I79_017662, Phosphoserine phosphatase, Cricetulus griseus

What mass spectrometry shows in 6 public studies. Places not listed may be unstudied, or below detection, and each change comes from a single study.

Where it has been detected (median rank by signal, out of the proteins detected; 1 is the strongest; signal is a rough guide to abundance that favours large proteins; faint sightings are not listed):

- CHO-K1 cells: rank 820 of 3700 (4 studies, 340 to 1100)
- CHO-K1GS cells: rank 3100 of 4700 (1 study)

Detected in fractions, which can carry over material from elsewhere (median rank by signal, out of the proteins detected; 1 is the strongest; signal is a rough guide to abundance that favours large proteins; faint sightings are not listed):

- CHO cells, culture medium: rank 200 of 1400 (1 study)
- CHO cells, subcellular fractions pooled: rank 1400 of 4600 (1 study)

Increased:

- non-antibody-producing CHO-K1GS cells grown in shake-flask culture | stationary phase (168 h) vs exponential growth phase (96 h) | 1.6× (n=4)